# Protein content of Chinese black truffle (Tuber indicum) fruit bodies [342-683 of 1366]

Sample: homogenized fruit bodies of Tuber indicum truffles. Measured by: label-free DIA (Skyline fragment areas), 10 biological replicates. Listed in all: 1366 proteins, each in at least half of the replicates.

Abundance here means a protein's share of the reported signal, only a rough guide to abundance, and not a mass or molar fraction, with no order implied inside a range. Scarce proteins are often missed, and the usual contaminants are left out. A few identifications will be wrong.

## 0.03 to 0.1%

| Gene name | Accession | Name |
| --- | --- | --- |
| ADI1 | A0A317SHW9 | Acireductone dioxygenase |
| ALA1 | D5GHQ8 | Alanine--tRNA ligase |
| C7212DRAFT_159822 | A0A317T463 | mRNA stability protein |
| C7212DRAFT_166732 | A0A317SWU4 | YCII-related domain-containing protein |
| C7212DRAFT_168609 | A0A317SYM4 | Clavaminate synthase-like protein |
| C7212DRAFT_178106 | A0A317SW83 | Aldehyde dehydrogenase |
| C7212DRAFT_183252 | A0A317SVH5 | Copper acquisition factor BIM1-like domain-containing protein |
| C7212DRAFT_183337 | A0A317SYA0 | Probable Xaa-Pro aminopeptidase P |
| C7212DRAFT_195490 | A0A317SNQ0 | Heterokaryon incompatibility Het-C |
| C7212DRAFT_198253 | A0A317SLE1 | Glutathione reductase |
| C7212DRAFT_202324 | A0A317SM41 | aspartyl aminopeptidase |
| C7212DRAFT_230446 | A0A317SCT7 | 1,3-beta-glucanosyltransferase |
| C7212DRAFT_231922 | A0A317SBB2 | Piwi-domain-containing protein |
| C7212DRAFT_233155 | A0A317SCU2 | Sulfite reductase [NADPH] subunit beta |
| C7212DRAFT_274938 | A0A317T5G7 | NHL repeat-containing protein |
| C7212DRAFT_278867 | A0A317SRA8 | Glucooligosaccharide oxidase |
| C7212DRAFT_279980 | A0A317SQ40 | TPR-like protein |
| C7212DRAFT_280312 | A0A317SNN1 | Cerato-platanin |
| C7212DRAFT_281059 | A0A317SL83 | Ppx-GppA-domain-containing protein |
| C7212DRAFT_285920 | A0A317SEE9 | Cysteine synthase 1 |
| C7212DRAFT_295357 | A0A317ST64 | Folic acid synthesis protein FOL1 |
| C7212DRAFT_296143 | A0A317SRS0 | Dipeptidyl peptidase 3 |
| C7212DRAFT_296588 | A0A317SPS1 | Tubulin-specific chaperone A |
| C7212DRAFT_298639 | A0A317SLD4 | Extracellular membrane protein CFEM domain-containing protein |
| C7212DRAFT_299277 | A0A317SI74 | Malate dehydrogenase |
| C7212DRAFT_305318 | A0A317T230 | Ribosomal protein L24 |
| C7212DRAFT_308349 | A0A317T1P8 | Heat shock protein 70 |
| C7212DRAFT_314659 | A0A317ST51 | GroES-like protein |
| C7212DRAFT_330597 | A0A317SK70 | Transaldolase |
| C7212DRAFT_331454 | A0A317SGC7 | Aldo/keto reductase |
| C7212DRAFT_340139 | A0A317SZC0 | Ribosomal protein 60S |
| C7212DRAFT_340312 | A0A317SWF7 | Dipeptidyl-peptidase V |
| C7212DRAFT_341515 | A0A317SWT6 | GPI-anchored cell wall organization protein Ecm33 |
| C7212DRAFT_345061 | A0A317SXK8 | Uncharacterized protein |
| C7212DRAFT_348666 | A0A317SES7 | Uncharacterized protein |
| C7212DRAFT_353597 | A0A317SH84 | Cytochrome P450 |
| C7212DRAFT_355536 | A0A317SZ98 | Flavin-containing monooxygenase 1 |
| C7212DRAFT_358247 | A0A317SWP0 | Transketolase |
| C7212DRAFT_358742 | A0A317SKK5 | Pyrroline-5-carboxylate reductase |
| C7212DRAFT_359356 | A0A317SGF0 | RRM domain-containing protein |
| C7212DRAFT_360239 | A0A317SEV0 | MICOS complex subunit MIC60 |
| C7212DRAFT_361520 | A0A317T4W5 | Uncharacterized protein |
| C7212DRAFT_361942 | A0A317T233 | Glycine zipper 2TM domain-containing protein |
| C7212DRAFT_365012 | A0A317SL96 | Hyaluronan/mRNA-binding protein domain-containing protein |
| C7212DRAFT_366576 | A0A317SDR6 | Uncharacterized protein |
| GSTUAT00000267001 | A0A292Q840 | DUF292-domain-containing protein |
| GSTUAT00000290001 | A0A292QA38 | Peptide hydrolase |
| GSTUAT00000301001 | A0A292Q9I5 | KOW domain-containing protein |
| GSTUAT00000425001 | A0A292Q6R1 | Importin subunit alpha |
| GSTUAT00000490001 | A0A292Q6R8 | Aspartate--tRNA ligase, cytoplasmic |
| GSTUAT00000494001 | A0A292Q9N2 | Succinate dehydrogenase [ubiquinone] iron-sulfur subunit, mitochondrial |
| GSTUAT00000619001 | A0A292Q6D6 | cAMP-dependent protein kinase regulatory subunit |
| GSTUAT00000644001 | A0A292Q9K6 | SPX domain-containing protein |
| GSTUAT00000855001 | A0A292Q7J1 | Malic enzyme |
| GSTUAT00001113001 | A0A292Q7A9 | Mago nashi protein |
| GSTUAT00001329001 | A0A292Q6P2 | Tricalbin |
| GSTUAT00001331001 | A0A292Q7C0 | STI1 domain-containing protein |
| GSTUAT00001441001 | A0A292Q6P7 | TATA-binding protein interacting (TIP20) domain-containing protein |
| GSTUAT00001483001 | A0A292Q3L6 | RRM domain-containing protein |
| GSTUAT00001567001 | A0A292Q6G0 | Ras-like protein |
| GSTUAT00001569001 | A0A292Q3A9 | Ubiquitin-activating enzyme E1 1 |
| GSTUAT00001605001 | A0A292Q5S2 | Importin N-terminal domain-containing protein |
| GSTUAT00001647001 | A0A292Q6N1 | glucan 1,3-beta-glucosidase |
| GSTUAT00001688001 | A0A292Q5C4 | E2 ubiquitin-conjugating enzyme |
| GSTUAT00001778001 | A0A292Q566 | Clathrin heavy chain |
| GSTUAT00001904001 | A0A292Q2E7 | alpha-glucosidase |
| GSTUAT00001907001 | A0A292Q4W7 | TauD/TfdA-like domain-containing protein |
| GSTUAT00001947001 | A0A292Q5B6 | Het-C-domain-containing protein |
| GSTUAT00001962001 | A0A292Q4P2 | SMP-30/Gluconolactonase/LRE-like region domain-containing protein |
| GSTUAT00001990001 | A0A292Q5B9 | Eukaryotic translation initiation factor 3 subunit M |
| GSTUAT00001991001 | A0A292Q3C7 | Uncharacterized protein |
| GSTUAT00002054001 | A0A292Q520 | 2-methylcitrate dehydratase |
| GSTUAT00002091001 | A0A292Q589 | Chaperone/heat shock protein Hsp12 |
| GSTUAT00002154001 | A0A292Q4W3 | Rho-GAP domain-containing protein |
| GSTUAT00002224001 | A0A292Q1N2 | 2,3-bisphosphoglycerate-independent phosphoglycerate mutase |
| GSTUAT00002241001 | A0A292Q1M9 | Uncharacterized protein |
| GSTUAT00002246001 | A0A292Q3S5 | MGS-like domain-containing protein |
| GSTUAT00002535001 | A0A292Q0F2 | CCT-theta |
| GSTUAT00002539001 | A0A292Q3L0 | acetyl-CoA C-acyltransferase |
| GSTUAT00002925001 | A0A292Q2S4 | Uncharacterized protein |
| GSTUAT00003079001 | A0A292PYZ9 | 26S proteasome regulatory subunit RPN2 |
| GSTUAT00003107001 | A0A292Q097 | phenylalanine--tRNA ligase |
| GSTUAT00003162001 | A0A292PYU7 | Peptidase M3A/M3B catalytic domain-containing protein |
| GSTUAT00003268001 | A0A292PYK5 | Uncharacterized protein |
| GSTUAT00003522001 | A0A292Q0I0 | Polyadenylate-binding protein |
| GSTUAT00003671001 | A0A292PZK1 | Serine/threonine-protein phosphatase |
| GSTUAT00003703001 | A0A292PZG8 | Protein disulfide-isomerase |
| GSTUAT00003858001 | A0A292Q045 | Succinate dehydrogenase [ubiquinone] flavoprotein subunit, mitochondrial |
| GSTUAT00003859001 | A0A292PZ56 | 26S proteasome regulatory subunit 7 homolog |
| GSTUAT00003869001 | A0A292PZ66 | proline--tRNA ligase |
| GSTUAT00003931001 | A0A292Q022 | Structural maintenance of chromosomes protein |
| GSTUAT00003937001 | A0A292PZW0 | Proteasome alpha-type subunits domain-containing protein |
| GSTUAT00004109001 | A0A292PW69 | 2-oxoglutarate dehydrogenase, mitochondrial |
| GSTUAT00004127001 | A0A292PZG4 | peptidylprolyl isomerase |
| GSTUAT00004180001 | A0A292PYE0 | Importin N-terminal domain-containing protein |
| GSTUAT00004229001 | A0A292PXB1 | 3-deoxy-7-phosphoheptulonate synthase |
| GSTUAT00004261001 | A0A292PWY5 | Ubiquitin carboxyl-terminal hydrolase |
| GSTUAT00004327001 | A0A292PVK6 | AAA+ ATPase domain-containing protein |
| GSTUAT00004373001 | A0A292PYG3 | 40S ribosomal protein S21 |
| GSTUAT00004377001 | A0A292PWL1 | NADH-ubiquinone oxidoreductase 78 kDa subunit, mitochondrial |
| GSTUAT00004379001 | A0A292PVE6 | Cytochrome c oxidase polypeptide V |
| GSTUAT00004621001 | A0A292PW35 | O-acetylhomoserine aminocarboxypropyltransferase |
| GSTUAT00004694001 | A0A292PWW9 | Protein kinase domain-containing protein |
| GSTUAT00004741001 | A0A292PU59 | ATP citrate synthase |
| GSTUAT00004913001 | A0A292PW93 | Chitin synthase |
| GSTUAT00005016001 | A0A292PUR7 | RNA helicase |
| GSTUAT00005175001 | A0A292PVH1 | Amino acid permease/ SLC12A domain-containing protein |
| GSTUAT00005266001 | A0A292PVZ7 | 26S proteasome regulatory subunit 4 homolog |
| GSTUAT00005315001 | A0A292PUU9 | Glc8 protein |
| GSTUAT00005362001 | A0A292PV91 | NAD-specific glutamate dehydrogenase |
| GSTUAT00005426001 | A0A292PSC9 | Isocitrate dehydrogenase [NADP] |
| GSTUAT00005427001 | A0A292PVG2 | C-1-tetrahydrofolate synthase, cytoplasmic |
| GSTUAT00005692001 | A0A292PTW4 | methylmalonate-semialdehyde dehydrogenase (CoA acylating) |
| GSTUAT00005725001 | A0A292PU51 | Nuclear protein localization protein 4 |
| GSTUAT00005728001 | A0A292PTQ9 | glutamine--tRNA ligase |
| GSTUAT00005853001 | A0A292PTW1 | UV excision repair protein RAD23 |
| GSTUAT00005925001 | A0A292PTG6 | CID domain-containing protein |
| GSTUAT00006244001 | A0A292PTB1 | Pyruvate dehydrogenase E1 component subunit beta |
| GSTUAT00006300001 | A0A292PSA9 | 60S ribosomal protein L8 |
| GSTUAT00006405001 | A0A292PPG0 | Peroxisomal hydratase-dehydrogenase-epimerase |
| GSTUAT00006439001 | A0A292PPK3 | Aspartate aminotransferase |
| GSTUAT00006741001 | A0A292PNQ4 | FAD-binding PCMH-type domain-containing protein |
| GSTUAT00006798001 | A0A292PPN5 | Probable electron transfer flavoprotein subunit alpha |
| GSTUAT00006923001 | A0A292PPC8 | Large ribosomal subunit protein uL18 C-terminal eukaryotes domain-containing protein |
| GSTUAT00006927001 | A0A292PQT2 | Cytochrome P450 |
| GSTUAT00007033001 | A0A292PQW7 | Uncharacterized protein |
| GSTUAT00007061001 | A0A292PME7 | glycine--tRNA ligase |
| GSTUAT00007158001 | A0A292PQJ3 | Nuclear movement protein nudC |
| GSTUAT00007184001 | A0A292PQG1 | Uncharacterized protein |
| GSTUAT00007193001 | A0A292PMG3 | Chitin-binding type-1 domain-containing protein |
| GSTUAT00007373001 | A0A292PPX1 | GST C-terminal domain-containing protein |
| GSTUAT00007377001 | A0A292PN55 | Histidine--tRNA ligase, mitochondrial |
| GSTUAT00007465001 | A0A292PP45 | Cytochrome c oxidase subunit 6, mitochondrial |
| GSTUAT00007480001 | A0A292PMR3 | NADP-dependent oxidoreductase domain-containing protein |
| GSTUAT00007510001 | A0A292PMM5 | PUL domain-containing protein |
| GSTUAT00007538001 | A0A292PL46 | Probable endonuclease LCL3 |
| GSTUAT00007608001 | A0A292PP80 | Peptidase A1 domain-containing protein |
| GSTUAT00007711001 | A0A292PP20 | Ketol-acid reductoisomerase, mitochondrial |
| GSTUAT00007794001 | A0A292PMX1 | PCI domain-containing protein |
| GSTUAT00007801001 | A0A292PNE3 | Dihydrolipoyl dehydrogenase |
| GSTUAT00008063001 | A0A292PM33 | Serine/threonine-protein phosphatase |
| GSTUAT00008099001 | A0A292PMW3 | UBX domain-containing protein |
| GSTUAT00008115001 | A0A292PKX7 | Glycine cleavage system P protein |
| GSTUAT00008176001 | A0A292PMD8 | HECT-type E3 ubiquitin transferase |
| GSTUAT00008179001 | A0A292PLW9 | 40S ribosomal protein S16 |
| GSTUAT00008241001 | A0A292PM52 | RRM domain-containing protein |
| GSTUAT00008526001 | A0A292PLK3 | RRM domain-containing protein |
| GSTUAT00008565001 | A0A292PIM5 | PABS domain-containing protein |
| GSTUAT00008715001 | A0A292PL40 | glutamine--fructose-6-phosphate transaminase (isomerizing) |
| GSTUAT00008723001 | A0A292PL28 | homocitrate synthase |
| GSTUAT00008771001 | A0A292PKL2 | Vacuolar transporter chaperone complex subunit 4 |
| GSTUAT00008949001 | A0A292PKG0 | glycogenin glucosyltransferase |
| GSTUAT00009189001 | A0A292PHG7 | Uncharacterized protein |
| GSTUM_00000007001 | D5G4M2 | (Perigord truffle) hypothetical protein |
| GSTUM_00000014001 | D5G4M6 | (Perigord truffle) hypothetical protein |
| GSTUM_00000195001 | D5G4T8 | UTP--glucose-1-phosphate uridylyltransferase |
| GSTUM_00000686001 | D5GCK3 | (Perigord truffle) hypothetical protein |
| GSTUM_00001682001 | D5G6B0 | (Perigord truffle) hypothetical protein |
| GSTUM_00001753001 | D5G637 | Acetyltransferase component of pyruvate dehydrogenase complex |
| GSTUM_00001775001 | D5G653 | (Perigord truffle) hypothetical protein |
| GSTUM_00002002001 | D5GG88 | (Perigord truffle) hypothetical protein |
| GSTUM_00002338001 | D5G745 | acetate--CoA ligase |
| GSTUM_00002887001 | D5G8I4 | (Perigord truffle) hypothetical protein |
| GSTUM_00003052001 | D5G8S7 | glycine--tRNA ligase |
| GSTUM_00003177001 | D5G970 | (Perigord truffle) hypothetical protein |
| GSTUM_00003290001 | D5G9F6 | (Perigord truffle) hypothetical protein |
| GSTUM_00003355001 | D5G9J7 | ATP synthase subunit 5, mitochondrial |
| GSTUM_00004155001 | D5G4J9 | (Perigord truffle) hypothetical protein |
| GSTUM_00004219001 | D5G588 | (Perigord truffle) hypothetical protein |
| GSTUM_00004253001 | D5G5B0 | (Perigord truffle) hypothetical protein |
| GSTUM_00004295001 | D5G5E4 | (Perigord truffle) hypothetical protein |
| GSTUM_00004304001 | D5G5F0 | Carboxypeptidase |
| GSTUM_00004387001 | D5G5K8 | Probable quinone oxidoreductase |
| GSTUM_00004391001 | D5G5K9 | (Perigord truffle) hypothetical protein |
| GSTUM_00004644001 | D5G7N3 | (Perigord truffle) hypothetical protein |
| GSTUM_00004770001 | D5G8D9 | Pentafunctional AROM polypeptide |
| GSTUM_00004923001 | D5G904 | (Perigord truffle) hypothetical protein |
| GSTUM_00005364001 | D5GAY8 | (Perigord truffle) hypothetical protein |
| GSTUM_00005989001 | D5GCR6 | (Perigord truffle) hypothetical protein |
| GSTUM_00006315001 | D5GDW8 | Serine hydroxymethyltransferase |
| GSTUM_00006427001 | D5GE86 | 5'-deoxynucleotidase |
| GSTUM_00006429001 | D5GE88 | (Perigord truffle) hypothetical protein |
| GSTUM_00006475001 | D5GEG5 | (Perigord truffle) hypothetical protein |
| GSTUM_00006536001 | D5GEK4 | Alpha-mannosidase |
| GSTUM_00006538001 | D5GEK6 | (Perigord truffle) hypothetical protein |
| GSTUM_00006989001 | D5GFM8 | Phosphoenolpyruvate carboxykinase (ATP) |
| GSTUM_00007342001 | D5GGE6 | (Perigord truffle) hypothetical protein |
| GSTUM_00007453001 | D5GGP4 | (Perigord truffle) hypothetical protein |
| GSTUM_00007537001 | D5GGK4 | Pyruvate dehydrogenase E1 component subunit beta |
| GSTUM_00007651001 | D5GH13 | (Perigord truffle) hypothetical protein |
| GSTUM_00008154001 | D5GHW8 | (Perigord truffle) hypothetical protein |
| GSTUM_00008182001 | D5GHY1 | T-complex protein 1 subunit zeta |
| GSTUM_00008354001 | D5GI98 | (Perigord truffle) hypothetical protein |
| GSTUM_00009010001 | D5GJH2 | (Perigord truffle) hypothetical protein |
| GSTUM_00009419001 | D5GK81 | 40S ribosomal protein S21 |
| GSTUM_00009719001 | D5GKR5 | aspartyl aminopeptidase |
| GSTUM_00009734001 | D5GKR8 | (Perigord truffle) hypothetical protein |
| GSTUM_00009790001 | D5GKW0 | proline--tRNA ligase |
| GSTUM_00010155001 | D5GLE2 | (Perigord truffle) hypothetical protein |
| GSTUM_00010437001 | D5GLV6 | (Perigord truffle) hypothetical protein |
| GSTUM_00010534001 | D5GM55 | Cytidine deaminase |
| GSTUM_00010781001 | D5GMK8 | (Perigord truffle) hypothetical protein |
| GSTUM_00010862001 | D5GMP1 | alpha-glucosidase |
| GSTUM_00010963001 | D5GMW1 | (Perigord truffle) hypothetical protein |
| GSTUM_00011000001 | D5GN05 | (Perigord truffle) hypothetical protein |
| GSTUM_00011430001 | D5GNQ7 | (Perigord truffle) hypothetical protein |
| GSTUM_00011480001 | D5GNU1 | (Perigord truffle) hypothetical protein |
| GSTUM_00011835001 | D5GPG5 | Ketol-acid reductoisomerase, mitochondrial |
| GSTUM_00011945001 | D5GPN3 | (Perigord truffle) hypothetical protein |
| GSTUM_00012080001 | D5GPW6 | (Perigord truffle) hypothetical protein |
| MCM7 | A0A292Q059 | DNA replication licensing factor MCM7 |
| RPS0 | A0A292PP70 | Small ribosomal subunit protein uS2 |

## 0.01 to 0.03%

| Gene name | Protein id | Protein name |
| --- | --- | --- |
| C7212DRAFT_160122 | A0A317T1Z8 | assimilatory sulfite reductase (NADPH) |
| C7212DRAFT_202566 | A0A317SLS5 | Small COPII coat GTPase SAR1 |
| C7212DRAFT_273389 | A0A317T2V8 | Subtilisin-like protein |
| C7212DRAFT_274374 | A0A317T652 | Ubiquitin carboxyl-terminal hydrolase |
| C7212DRAFT_285172 | A0A317SGG2 | Phosphoglucomutase |
| C7212DRAFT_288151 | A0A317SXJ8 | NAD(P)-binding protein |
| C7212DRAFT_291554 | A0A317SYX9 | uracil phosphoribosyltransferase |
| C7212DRAFT_292074 | A0A317SVQ8 | SEP-domain-containing protein |
| C7212DRAFT_292246 | A0A317SSJ4 | Protein disulfide-isomerase |
| C7212DRAFT_296866 | A0A317SVA0 | WSC-domain-containing protein |
| C7212DRAFT_301112 | A0A317SEL8 | 6-phosphogluconolactonase |
| C7212DRAFT_307169 | A0A317T2C5 | peptide-methionine (S)-S-oxide reductase |
| C7212DRAFT_307755 | A0A317T032 | ATP synthase subunit 4 |
| C7212DRAFT_314647 | A0A317SSQ0 | Large ribosomal subunit protein uL15 |
| C7212DRAFT_319086 | A0A317SRB4 | homocitrate synthase |
| C7212DRAFT_321419 | A0A317SNY5 | S-adenosyl-L-methionine-dependent methyltransferase |
| C7212DRAFT_323626 | A0A317SXU7 | inositol-3-phosphate synthase |
| C7212DRAFT_325948 | A0A317SKV0 | Glutaredoxin |
| C7212DRAFT_326023 | A0A317SL52 | DUF1960-domain-containing protein |
| C7212DRAFT_328329 | A0A317SIB9 | protein disulfide-isomerase |
| C7212DRAFT_330217 | A0A317SHS3 | Rab GDP dissociation inhibitor |
| C7212DRAFT_330914 | A0A317SL19 | GST N-terminal domain-containing protein |
| C7212DRAFT_336195 | A0A317SFT1 | Cell division/GTP binding protein |
| C7212DRAFT_342621 | A0A317STK0 | Thioredoxin-domain-containing protein |
| C7212DRAFT_346802 | A0A317SI37 | Probable endonuclease LCL3 |
| C7212DRAFT_358812 | A0A317SMN9 | Nicotinamide N-methyltransferase |
| C7212DRAFT_359382 | A0A317SGI9 | Uncharacterized protein |
| C7212DRAFT_359392 | A0A317SGM7 | Isocitrate lyase |
| C7212DRAFT_360359 | A0A317SF98 | mitochondrial processing peptidase |
| DAPB | D5GM60 | Probable dipeptidyl-aminopeptidase B |
| GSTUAT00000067001 | A0A292QAG8 | 26S proteasome regulatory subunit RPN1 |
| GSTUAT00000115001 | A0A292QA47 | Phosphoribosylaminoimidazole-succinocarboxamide synthase |
| GSTUAT00000140001 | A0A292QAM5 | proteasome endopeptidase complex |
| GSTUAT00000319001 | A0A292Q755 | Peptidyl-prolyl cis-trans isomerase |
| GSTUAT00000921001 | A0A292Q8K0 | BTB domain-containing protein |
| GSTUAT00000979001 | A0A292Q588 | Mannosyl-oligosaccharide glucosidase |
| GSTUAT00001027001 | A0A292Q8D6 | GMP synthase [glutamine-hydrolyzing] |
| GSTUAT00001228001 | A0A292Q7G7 | Receptor L-domain domain-containing protein |
| GSTUAT00001267001 | A0A292Q4I5 | DUF8035 domain-containing protein |
| GSTUAT00001369001 | A0A292Q3T6 | Uncharacterized protein |
| GSTUAT00001429001 | A0A292Q3Z4 | Tropomyosin |
| GSTUAT00001481001 | A0A292Q6U2 | PPM-type phosphatase domain-containing protein |
| GSTUAT00002006001 | A0A292Q2F4 | BHLH domain-containing protein |
| GSTUAT00002063001 | A0A292Q1Y3 | Citrate synthase |
| GSTUAT00002227001 | A0A292Q1I6 | Eukaryotic translation initiation factor 2 subunit gamma |
| GSTUAT00002277001 | A0A292Q3U8 | Uncharacterized protein |
| GSTUAT00002358001 | A0A292Q3X5 | Cytochrome c oxidase subunit 4, mitochondrial |
| GSTUAT00002399001 | A0A292Q321 | Delta-aminolevulinic acid dehydratase |
| GSTUAT00002421001 | A0A292Q424 | CENP-V/GFA domain-containing protein |
| GSTUAT00002671001 | A0A292Q1D1 | ATP-dependent RNA helicase DED1 |
| GSTUAT00002672001 | A0A292Q2N0 | Isocitrate dehydrogenase [NAD] subunit 1, mitochondrial |
| GSTUAT00002750001 | A0A292Q2Y0 | RNA helicase |
| GSTUAT00002761001 | A0A292Q1Z1 | 26S proteasome regulatory subunit 6B homolog |
| GSTUAT00002796001 | A0A292PZX0 | Exportin-1 C-terminal domain-containing protein |
| GSTUAT00002813001 | A0A292Q325 | Threonine--tRNA ligase, cytoplasmic |
| GSTUAT00002838001 | A0A292Q2R6 | Small ribosomal subunit protein uS15 N-terminal domain-containing protein |
| GSTUAT00003328001 | A0A292Q0M8 | Amine oxidase domain-containing protein |
| GSTUAT00003435001 | A0A292Q189 | carbonic anhydrase |
| GSTUAT00003579001 | A0A292Q0V7 | CRAL-TRIO domain-containing protein |
| GSTUAT00003833001 | A0A292PZB5 | NADH-cytochrome b5 reductase |
| GSTUAT00004255001 | A0A292PYC9 | Ubiquitin-like modifier-activating enzyme ATG7 |
| GSTUAT00004446001 | A0A292PV53 | Fatty acid synthase subunit beta |
| GSTUAT00004610001 | A0A292PXV8 | GTP-binding protein ypt1 |
| GSTUAT00005348001 | A0A292PTZ7 | DHHA2 domain-containing protein |
| GSTUAT00005416001 | A0A292PSJ2 | Cytidine deaminase |
| GSTUAT00005552001 | A0A292PV75 | Uncharacterized protein |
| GSTUAT00005881001 | A0A292PTK5 | Probable guanine deaminase |
| GSTUAT00005897001 | A0A292PU31 | NodB homology domain-containing protein |
| GSTUAT00005928001 | A0A292PTM2 | Carrier domain-containing protein |
| GSTUAT00005942001 | A0A292PQV0 | MPN domain-containing protein |
| GSTUAT00006089001 | A0A292PQF9 | Small ribosomal subunit protein uS17 N-terminal domain-containing protein |
| GSTUAT00006214001 | A0A292PT85 | Importin N-terminal domain-containing protein |
| GSTUAT00006239001 | A0A292PPX5 | RuvB-like helicase |
| GSTUAT00006251001 | A0A292PRF8 | Uncharacterized protein |
| GSTUAT00006359001 | A0A292PSF6 | Acetyl-coenzyme A synthetase |
| GSTUAT00006371001 | A0A292PSW8 | Calcipressin |
| GSTUAT00006384001 | A0A292PRW7 | Rab GDP dissociation inhibitor |
| GSTUAT00006396001 | A0A292PSS8 | 3-isopropylmalate dehydratase |
| GSTUAT00006403001 | A0A292PST1 | 5'-deoxynucleotidase |
| GSTUAT00006476001 | A0A292PQP9 | Uncharacterized protein |
| GSTUAT00006604001 | A0A292PP55 | Thiolase N-terminal domain-containing protein |
| GSTUAT00006651001 | A0A292PR92 | NTF2 domain-containing protein |
| GSTUAT00006668001 | A0A292PNL5 | Serine aminopeptidase S33 domain-containing protein |
| GSTUAT00006902001 | A0A292PMX8 | CRAL-TRIO domain-containing protein |
| GSTUAT00007600001 | A0A292PL72 | PH domain-containing protein |
| GSTUAT00008313001 | A0A292PM86 | Peptidase M16 N-terminal domain-containing protein |
| GSTUAT00008563001 | A0A292PLH2 | Ribosomal protein L11 C-terminal domain-containing protein |
| GSTUAT00008600001 | A0A292PKM0 | acetyl-CoA C-acetyltransferase |
| GSTUAT00008621001 | A0A292PLB4 | MTHFR SAM-binding regulatory domain-containing protein |
| GSTUAT00008698001 | A0A292PKS6 | Uncharacterized protein |
| GSTUAT00008823001 | A0A292PKG9 | Ribosomal protein L15 |
| GSTUAT00008830001 | A0A292PKQ1 | 116 kDa U5 small nuclear ribonucleoprotein component |
| GSTUAT00009144001 | A0A292PJV9 | Calnexin |
| GSTUM_00000027001 | D5G4N6 | (Perigord truffle) hypothetical protein |
| GSTUM_00000647001 | D5GCA2 | Superoxide dismutase |
| GSTUM_00000661001 | D5GCB1 | 2-oxoglutarate dehydrogenase, mitochondrial |
| GSTUM_00000766001 | D5GCW0 | peptidylprolyl isomerase |
| GSTUM_00000912001 | D5GD24 | (Perigord truffle) hypothetical protein |
| GSTUM_00001748001 | D5G632 | (Perigord truffle) hypothetical protein |
| GSTUM_00002247001 | D5G6S5 | (Perigord truffle) hypothetical protein |
| GSTUM_00002514001 | D5G788 | (Perigord truffle) hypothetical protein |
| GSTUM_00002532001 | D5G7E8 | (Perigord truffle) hypothetical protein |
| GSTUM_00003192001 | D5G983 | Arginase |
| GSTUM_00003896001 | D5G408 | (Perigord truffle) hypothetical protein |
| GSTUM_00003950001 | D5G450 | Glutathione reductase |
| GSTUM_00004058001 | D5G4D3 | (Perigord truffle) hypothetical protein |
| GSTUM_00004119001 | D5G4I5 | Glycogen debranching enzyme |
| GSTUM_00004203001 | D5G4K9 | Cholesterol oxidase |
| GSTUM_00004291001 | D5G5E2 | ATP synthase subunit d, mitochondrial |
| GSTUM_00005408001 | D5GB22 | (Perigord truffle) hypothetical protein |
| GSTUM_00005522001 | D5GBQ4 | (Perigord truffle) hypothetical protein |
| GSTUM_00005537001 | D5GBR4 | (Perigord truffle) hypothetical protein |
| GSTUM_00008202001 | D5GHZ5 | (Perigord truffle) hypothetical protein |
| GSTUM_00008261001 | D5GI43 | (Perigord truffle) hypothetical protein |
| GSTUM_00008269001 | D5GI48 | 60S ribosomal protein L27 |
| GSTUM_00008606001 | D5GIQ2 | 2-oxoglutarate reductase |
| GSTUM_00008657001 | D5GIS8 | Peptidyl-prolyl cis-trans isomerase |
| GSTUM_00008776001 | D5GJ16 | (Perigord truffle) hypothetical protein |
| GSTUM_00009464001 | D5GKB6 | (Perigord truffle) hypothetical protein |
| GSTUM_00009859001 | D5GL03 | Ornithine aminotransferase |
| GSTUM_00010016001 | D5GL57 | Sulfite reductase [NADPH] subunit beta |
| GSTUM_00010131001 | D5GLC6 | Glycylpeptide N-tetradecanoyltransferase |
| GSTUM_00010275001 | D5GLM8 | Calmodulin |
| GSTUM_00010440001 | D5GLV9 | Inorganic pyrophosphatase |
| GSTUM_00010444001 | D5GLW3 | 40S ribosomal protein S3 |
| GSTUM_00011077001 | D5GN41 | (Perigord truffle) hypothetical protein |
| GSTUM_00011207001 | D5GNB3 | (Perigord truffle) hypothetical protein |
| HCR1 | A0A317SFU6 | Eukaryotic translation initiation factor 3 subunit J |
| NIP1 | A0A292PWS2 | Eukaryotic translation initiation factor 3 subunit C |
| TIF34 | A0A292PTH3 | Eukaryotic translation initiation factor 3 subunit I |